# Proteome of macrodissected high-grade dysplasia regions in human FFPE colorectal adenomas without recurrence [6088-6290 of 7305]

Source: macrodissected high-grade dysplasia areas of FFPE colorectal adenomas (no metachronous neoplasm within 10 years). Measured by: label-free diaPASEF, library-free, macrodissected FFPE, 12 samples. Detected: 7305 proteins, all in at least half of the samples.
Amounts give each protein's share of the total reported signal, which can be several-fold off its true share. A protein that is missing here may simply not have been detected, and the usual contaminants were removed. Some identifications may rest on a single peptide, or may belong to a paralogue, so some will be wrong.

- LGMN, Legumain [Q99538]  14 ppm
- IPO11, Importin-11 [Q9UI26]  14 ppm
- ZNF593, Zinc finger protein 593 [O00488]  14 ppm
- CAVIN2, Caveolae-associated protein 2 [O95810]  14 ppm
- SLC7A6, Y+L amino acid transporter 2 [Q92536]  14 ppm
- SLC2A8, Solute carrier family 2, facilitated glucose transporter member 8 [Q9NY64]  14 ppm, detected in 9 of 12
- ZC3H7A, Zinc finger CCCH domain-containing protein 7A [Q8IWR0]  14 ppm
- CEP170, Centrosomal protein of 170 kDa [Q5SW79]  14 ppm
- DNAAF10, Dynein axonemal assembly factor 10 [Q96MX6]  14 ppm
- KANK3, KN motif and ankyrin repeat domain-containing protein 3 [Q6NY19]  14 ppm
- RXRA, Retinoic acid receptor RXR-alpha [P19793]  14 ppm
- BRD9, Bromodomain-containing protein 9 [Q9H8M2]  14 ppm, detected in 11 of 12
- FTO, Alpha-ketoglutarate-dependent dioxygenase FTO [Q9C0B1]  14 ppm
- UQCC3, Ubiquinol-cytochrome-c reductase complex assembly factor 3 [Q6UW78]  14 ppm, detected in 11 of 12
- FCGR3A, Low affinity immunoglobulin gamma Fc region receptor III-A [P08637]  14 ppm, detected in 11 of 12
- C1orf43, Protein C1orf43 [Q9BWL3]  14 ppm, detected in 11 of 12
- MEA1, Male-enhanced antigen 1 [Q16626]  14 ppm, detected in 11 of 12
- NXPE4, NXPE family member 4 [Q6UWF7]  14 ppm, detected in 8 of 12
- MRPL52, Large ribosomal subunit protein mL52 [Q86TS9]  14 ppm
- FUT3, 3-galactosyl-N-acetylglucosaminide 4-alpha-L-fucosyltransferase FUT3 [P21217]  14 ppm, detected in 10 of 12
- TRMT2B, tRNA (uracil-5-)-methyltransferase homolog B [Q96GJ1]  14 ppm
- INCENP, Inner centromere protein [Q9NQS7]  14 ppm
- SH3BGRL2, SH3 domain-binding glutamic acid-rich-like protein 2 [Q9UJC5]  14 ppm
- CLDN12, Claudin-12 [P56749]  14 ppm
- SLC5A6, Sodium-dependent multivitamin transporter [Q9Y289]  14 ppm
- RPL7L1, Ribosomal protein uL30-like [Q6DKI1]  14 ppm
- GBP5, Guanylate-binding protein 5 [Q96PP8]  14 ppm, detected in 10 of 12
- MAPRE2, Microtubule-associated protein RP/EB family member 2 [Q15555]  14 ppm
- TUSC1, Tumor suppressor candidate gene 1 protein [Q2TAM9]  14 ppm
- PDRG1, p53 and DNA damage-regulated protein 1 [Q9NUG6]  14 ppm
- C1orf50, Uncharacterized protein C1orf50 [Q9BV19]  14 ppm, detected in 11 of 12
- OLFML1, Olfactomedin-like protein 1 [Q6UWY5]  14 ppm, detected in 11 of 12
- CDC42BPA, Serine/threonine-protein kinase MRCK alpha [Q5VT25]  14 ppm
- IFT172, Intraflagellar transport protein 172 homolog [Q9UG01]  14 ppm
- C5orf22, UPF0489 protein C5orf22 [Q49AR2]  14 ppm
- MED13L, Mediator of RNA polymerase II transcription subunit 13-like [Q71F56]  14 ppm
- NFASC, Neurofascin [O94856]  14 ppm, detected in 11 of 12
- KNTC1, Kinetochore-associated protein 1 [P50748]  14 ppm
- ACTR5, Actin-related protein 5 [Q9H9F9]  14 ppm
- TRABD2A, Metalloprotease TIKI1 [Q86V40]  14 ppm, detected in 10 of 12
- POMP, Proteasome maturation protein [Q9Y244]  14 ppm, detected in 11 of 12
- INO80, Chromatin-remodeling ATPase INO80 [Q9ULG1]  14 ppm
- PDE4D, 3',5'-cyclic-AMP phosphodiesterase 4D [Q08499]  14 ppm, detected in 11 of 12
- PPP1R3G, Protein phosphatase 1 regulatory subunit 3G [B7ZBB8]  14 ppm
- TIMELESS, Protein timeless homolog [Q9UNS1]  14 ppm
- BRD7, Bromodomain-containing protein 7 [Q9NPI1]  14 ppm
- IGHV3-13, Immunoglobulin heavy variable 3-13 [P01766]  14 ppm, detected in 8 of 12
- TSC1, Hamartin [Q92574]  14 ppm
- TACSTD2, Tumor-associated calcium signal transducer 2 [P09758]  14 ppm, detected in 11 of 12
- MSLN, Mesothelin [Q13421]  14 ppm
- LIPT2, Octanoyl-[acyl-carrier-protein]:protein N-octanoyltransferase LIPT2, mitochondrial [A6NK58]  14 ppm, detected in 11 of 12
- GPAT3, Glycerol-3-phosphate acyltransferase 3 [Q53EU6]  14 ppm, detected in 10 of 12
- LONP2, Lon protease homolog 2, peroxisomal [Q86WA8]  14 ppm
- TRIM32, E3 ubiquitin-protein ligase TRIM32 [Q13049]  14 ppm
- DHX57, Putative ATP-dependent RNA helicase DHX57 [Q6P158]  14 ppm
- CD3D, T-cell surface glycoprotein CD3 delta chain [P04234]  14 ppm, detected in 11 of 12
- EFR3A, Protein EFR3 homolog A [Q14156]  14 ppm
- PLA2G4E, Cytosolic phospholipase A2 epsilon [Q3MJ16]  14 ppm, detected in 9 of 12
- RGS14, Regulator of G-protein signaling 14 [O43566]  14 ppm, detected in 10 of 12
- MANF, Mesencephalic astrocyte-derived neurotrophic factor [P55145]  14 ppm
- ARHGAP12, Rho GTPase-activating protein 12 [Q8IWW6]  14 ppm
- AKT2, RAC-beta serine/threonine-protein kinase [P31751]  14 ppm
- RSRC1, Serine/Arginine-related protein 53 [Q96IZ7]  14 ppm
- RASEF, Ras and EF-hand domain-containing protein [Q8IZ41]  14 ppm
- RPL37A, Large ribosomal subunit protein eL43 [P61513]  14 ppm
- ATXN7L3B, Ataxin-7-like protein 3B [Q96GX2]  14 ppm, detected in 9 of 12
- PDP2, [Pyruvate dehydrogenase [acetyl-transferring]]-phosphatase 2, mitochondrial [Q9P2J9]  14 ppm
- PIP4P1, Type 1 phosphatidylinositol 4,5-bisphosphate 4-phosphatase [Q86T03]  14 ppm
- IFIT5, Interferon-induced protein with tetratricopeptide repeats 5 [Q13325]  14 ppm
- USP38, Ubiquitin carboxyl-terminal hydrolase 38 [Q8NB14]  14 ppm, detected in 11 of 12
- UBL7, Ubiquitin-like protein 7 [Q96S82]  14 ppm, detected in 9 of 12
- CHD3, Chromodomain-helicase-DNA-binding protein 3 [Q12873]  14 ppm, detected in 9 of 12
- SP3, Transcription factor Sp3 [Q02447]  14 ppm
- PYGO2, Pygopus homolog 2 [Q9BRQ0]  14 ppm, detected in 9 of 12
- ERCC8, DNA excision repair protein ERCC-8 [Q13216]  14 ppm, detected in 11 of 12
- SEPTIN6, Septin-6 [Q14141]  14 ppm
- ORC5, Origin recognition complex subunit 5 [O43913]  14 ppm
- ABHD15, Protein ABHD15 [Q6UXT9]  14 ppm, detected in 10 of 12
- CYB5R4, Cytochrome b5 reductase 4 [Q7L1T6]  14 ppm
- TRIM4, E3 ubiquitin-protein ligase TRIM4 [Q9C037]  14 ppm
- SYBU, Syntabulin [Q9NX95]  14 ppm, detected in 11 of 12
- AXL, Tyrosine-protein kinase receptor UFO [P30530]  14 ppm, detected in 10 of 12
- EPHA2, Ephrin type-A receptor 2 [P29317]  14 ppm, detected in 11 of 12
- KDM4A, Lysine-specific demethylase 4A [O75164]  14 ppm
- PLEKHS1, Pleckstrin homology domain-containing family S member 1 [Q5SXH7]  14 ppm, detected in 9 of 12
- RRP36, Ribosomal RNA processing protein 36 homolog [Q96EU6]  14 ppm, detected in 11 of 12
- TAX1BP1, Tax1-binding protein 1 [Q86VP1]  14 ppm
- RBMXL1, RNA binding motif protein, X-linked-like-1 [Q96E39]  14 ppm
- PRIM1, DNA primase small subunit [P49642]  14 ppm
- MARK3, MAP/microtubule affinity-regulating kinase 3 [P27448]  14 ppm
- SIGLEC1, Sialoadhesin [Q9BZZ2]  14 ppm, detected in 9 of 12
- CDC37L1, Hsp90 co-chaperone Cdc37-like 1 [Q7L3B6]  14 ppm
- FAM219B, Protein FAM219B [Q5XKK7]  14 ppm
- ZWINT, Outer kinetochore KNL1 complex subunit ZWINT [O95229]  14 ppm, detected in 10 of 12
- SPATS2L, SPATS2-like protein [Q9NUQ6]  14 ppm
- TYROBP, TYRO protein tyrosine kinase-binding protein [O43914]  14 ppm
- CEP41, Centrosomal protein of 41 kDa [Q9BYV8]  14 ppm
- RINT1, RAD50-interacting protein 1 [Q6NUQ1]  14 ppm
- CRYBG2, Beta/gamma crystallin domain-containing protein 2 [Q8N1P7]  14 ppm, detected in 10 of 12
- PPIP5K1, Inositol hexakisphosphate and diphosphoinositol-pentakisphosphate kinase 1 [Q6PFW1]  14 ppm, detected in 9 of 12
- NXN, Nucleoredoxin [Q6DKJ4]  14 ppm
- HDAC10, Polyamine deacetylase HDAC10 [Q969S8]  14 ppm
- JOSD1, Josephin-1 [Q15040]  14 ppm, detected in 10 of 12
- PRKCB, Protein kinase C beta type [P05771]  14 ppm
- NISCH, Nischarin [Q9Y2I1]  14 ppm
- WWOX, WW domain-containing oxidoreductase [Q9NZC7]  14 ppm, detected in 11 of 12
- RIOK2, Serine/threonine-protein kinase RIO2 [Q9BVS4]  13 ppm
- RMC1, Regulator of MON1-CCZ1 complex [Q96DM3]  13 ppm
- PRPH, Peripherin [P41219]  13 ppm, detected in 6 of 12
- SHF, Src homology 2 domain containing F [A0A8I5QJ71]  13 ppm, detected in 10 of 12
- MBD3, Methyl-CpG-binding domain protein 3 [O95983]  13 ppm
- MSMO1, Methylsterol monooxygenase 1 [Q15800]  13 ppm
- MADCAM1, Mucosal addressin cell adhesion molecule 1 [Q13477]  13 ppm, detected in 7 of 12
- RBKS, Ribokinase [Q9H477]  13 ppm, detected in 11 of 12
- ANO1, Anoctamin-1 [Q5XXA6]  13 ppm, detected in 8 of 12
- GNL2, Nucleolar GTP-binding protein 2 [Q13823]  13 ppm, detected in 8 of 12
- POMGNT1, Protein O-linked-mannose beta-1,2-N-acetylglucosaminyltransferase 1 [Q8WZA1]  13 ppm, detected in 11 of 12
- SCAI, Protein SCAI [Q8N9R8]  13 ppm, detected in 10 of 12
- BAP1, Ubiquitin carboxyl-terminal hydrolase BAP1 [Q92560]  13 ppm, detected in 11 of 12
- UQCC5, Ubiquinol-cytochrome c reductase complex assembly factor 5 [Q8WVI0]  13 ppm
- WDR7, WD repeat-containing protein 7 [Q9Y4E6]  13 ppm
- USP28, Ubiquitin carboxyl-terminal hydrolase 28 [Q96RU2]  13 ppm
- TACC3, Transforming acidic coiled-coil-containing protein 3 [Q9Y6A5]  13 ppm, detected in 11 of 12
- NVL, Nuclear valosin-containing protein-like [O15381]  13 ppm
- TMEM14C, Transmembrane protein 14C [Q9P0S9]  13 ppm
- TDP1, Tyrosyl-DNA phosphodiesterase 1 [Q9NUW8]  13 ppm
- BCOR, BCL-6 corepressor [Q6W2J9]  13 ppm, detected in 8 of 12
- NFIC, Nuclear factor 1 C-type [P08651]  13 ppm
- CD82, CD82 antigen [P27701]  13 ppm, detected in 11 of 12
- SP2, Transcription factor Sp2 [Q02086]  13 ppm
- MCF2L, Guanine nucleotide exchange factor DBS [O15068]  13 ppm
- ZNF768, Zinc finger protein 768 [Q9H5H4]  13 ppm
- RUFY3, Protein RUFY3 [Q7L099]  13 ppm
- CENPT, Centromere protein T [Q96BT3]  13 ppm, detected in 11 of 12
- ARHGEF37, Rho guanine nucleotide exchange factor 37 [A1IGU5]  13 ppm, detected in 11 of 12
- FGGY, FGGY carbohydrate kinase domain-containing protein [Q96C11]  13 ppm, detected in 9 of 12
- RASA3, Ras GTPase-activating protein 3 [Q14644]  13 ppm, detected in 11 of 12
- TAB3, TGF-beta-activated kinase 1 and MAP3K7-binding protein 3 [Q8N5C8]  13 ppm
- ALDOB, Fructose-bisphosphate aldolase B [P05062]  13 ppm, detected in 9 of 12
- PEX3, Peroxisomal biogenesis factor 3 [P56589]  13 ppm
- FAM120B, Constitutive coactivator of peroxisome proliferator-activated receptor gamma [Q96EK7]  13 ppm
- SPECC1, Cytospin-B [Q5M775]  13 ppm
- IQSEC1, IQ motif and SEC7 domain-containing protein 1 [Q6DN90]  13 ppm
- EPG5, Ectopic P granules protein 5 homolog [Q9HCE0]  13 ppm, detected in 9 of 12
- RUSC1, AP-4 complex accessory subunit RUSC1 [Q9BVN2]  13 ppm, detected in 8 of 12
- STK3, Serine/threonine-protein kinase 3 [Q13188]  13 ppm
- HAUS1, HAUS augmin-like complex subunit 1 [Q96CS2]  13 ppm, detected in 7 of 12
- TTI2, TELO2-interacting protein 2 [Q6NXR4]  13 ppm, detected in 11 of 12
- MAP1B, Microtubule-associated protein 1B [P46821]  13 ppm
- GTF2E1, General transcription factor IIE subunit 1 [P29083]  13 ppm
- PABIR1, PPP2R1A-PPP2R2A-interacting phosphatase regulator 1 [Q96E09]  13 ppm
- CD109, CD109 antigen [Q6YHK3]  13 ppm, detected in 11 of 12
- LRRC75A, Leucine-rich repeat-containing protein 75A [Q8NAA5]  13 ppm, detected in 10 of 12
- MED16, Mediator of RNA polymerase II transcription subunit 16 [Q9Y2X0]  13 ppm
- FADS2, Acyl-CoA 6-desaturase [O95864]  13 ppm, detected in 8 of 12
- MARF1, Meiosis regulator and mRNA stability factor 1 [Q9Y4F3]  13 ppm
- C1RL, Complement C1r subcomponent-like protein [Q9NZP8]  13 ppm
- NHEJ1, Non-homologous end-joining factor 1 [Q9H9Q4]  13 ppm
- MAST3, Microtubule-associated serine/threonine-protein kinase 3 [O60307]  13 ppm, detected in 11 of 12
- PDE5A, cGMP-specific 3',5'-cyclic phosphodiesterase [O76074]  13 ppm, detected in 11 of 12
- ELP5, Elongator complex protein 5 [Q8TE02]  13 ppm
- CD248, Endosialin [Q9HCU0]  13 ppm, detected in 11 of 12
- PAQR8, Membrane progestin receptor beta [Q8TEZ7]  13 ppm
- RARRES2, Retinoic acid receptor responder protein 2 [Q99969]  13 ppm, detected in 11 of 12
- FPGS, Folylpolyglutamate synthase, mitochondrial [Q05932]  13 ppm, detected in 11 of 12
- MED4, Mediator of RNA polymerase II transcription subunit 4 [Q9NPJ6]  13 ppm
- NRIP2, Nuclear receptor-interacting protein 2 [Q9BQI9]  13 ppm
- NTRK1, High affinity nerve growth factor receptor [P04629]  13 ppm, detected in 10 of 12
- COBLL1, Cordon-bleu protein-like 1 [Q53SF7]  13 ppm
- GIMAP7, GTPase IMAP family member 7 [Q8NHV1]  13 ppm
- GABARAPL2, Gamma-aminobutyric acid receptor-associated protein-like 2 [P60520]  13 ppm
- TCHP, Trichoplein keratin filament-binding protein [Q9BT92]  13 ppm
- TMEM165, Putative divalent cation/proton antiporter TMEM165 [Q9HC07]  13 ppm
- OSBPL11, Oxysterol-binding protein-related protein 11 [Q9BXB4]  13 ppm
- NSD3, Histone-lysine N-methyltransferase NSD3 [Q9BZ95]  13 ppm, detected in 11 of 12
- APOL3, Apolipoprotein L3 [O95236]  13 ppm, detected in 11 of 12
- OSBPL8, Oxysterol-binding protein-related protein 8 [Q9BZF1]  13 ppm
- DAG1, Dystroglycan 1 [Q14118]  13 ppm
- FUT2, Galactoside alpha-(1,2)-fucosyltransferase 2 [Q10981]  13 ppm, detected in 9 of 12
- IFIT1, Antiviral innate immune response effector IFIT1 [P09914]  13 ppm
- CRTC3, CREB-regulated transcription coactivator 3 [Q6UUV7]  13 ppm
- HSPA12A, Heat shock 70 kDa protein 12A [O43301]  13 ppm
- VSIR, V-type immunoglobulin domain-containing suppressor of T-cell activation [Q9H7M9]  13 ppm
- USP3, Ubiquitin carboxyl-terminal hydrolase 3 [Q9Y6I4]  13 ppm
- SERAC1, Protein SERAC1 [Q96JX3]  13 ppm
- IGHV1-2, Immunoglobulin heavy variable 1-2 [P23083]  13 ppm, detected in 8 of 12
- ANK2, Ankyrin-2 [Q01484]  13 ppm, detected in 8 of 12
- MMP8, Neutrophil collagenase [P22894]  13 ppm, detected in 10 of 12
- PANK1, Pantothenate kinase 1 [Q8TE04]  13 ppm, detected in 11 of 12
- SUMO3, Small ubiquitin-related modifier 3 [P55854]  13 ppm
- PALS2, Protein PALS2 [Q9NZW5]  13 ppm, detected in 11 of 12
- EVI2B, Protein EVI2B [P34910]  13 ppm, detected in 11 of 12
- ARNT, Aryl hydrocarbon receptor nuclear translocator [P27540]  13 ppm
- ZFP36L2, mRNA decay activator protein ZFP36L2 [P47974]  13 ppm
- POLE, DNA polymerase epsilon catalytic subunit A [Q07864]  13 ppm, detected in 11 of 12
- SZT2, KICSTOR complex protein SZT2 [Q5T011]  13 ppm
- TSEN2, tRNA-splicing endonuclease subunit Sen2 [Q8NCE0]  13 ppm, detected in 11 of 12
- CC2D1B, Coiled-coil and C2 domain-containing protein 1B [Q5T0F9]  13 ppm
- MYO5A, Unconventional myosin-Va [Q9Y4I1]  13 ppm, detected in 11 of 12
- PALM, Paralemmin-1 [O75781]  13 ppm, detected in 11 of 12
- ITPKC, Inositol-trisphosphate 3-kinase C [Q96DU7]  13 ppm
- RB1CC1, RB1-inducible coiled-coil protein 1 [Q8TDY2]  13 ppm
- FAM177A1, Protein FAM177A1 [Q8N128]  13 ppm